# Plasmodium falciparum Uncharacterized protein (PF3D7_0916800)

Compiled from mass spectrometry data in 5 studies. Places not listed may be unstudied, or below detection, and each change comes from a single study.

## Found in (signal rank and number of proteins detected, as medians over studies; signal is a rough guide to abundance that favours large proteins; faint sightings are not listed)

• cultured cells | #1100 of 3500 (1 study)
• cultured cells (Plasmodium falciparum with Homo sapiens) | #1000 of 2500 (1 study)
• asexual blood stage (Plasmodium falciparum with Homo sapiens) | #2000 of 5900 (1 study)
• stage V gametocytes | #1500 of 2300 (1 study)
• gametocytes | #2900 of 4300 (1 study)

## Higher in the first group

• Plasmodium falciparum IGP2 gametocytes in cultured human red blood cells; DPL deletion vs wild type, day 12: 1.7-fold (n=4)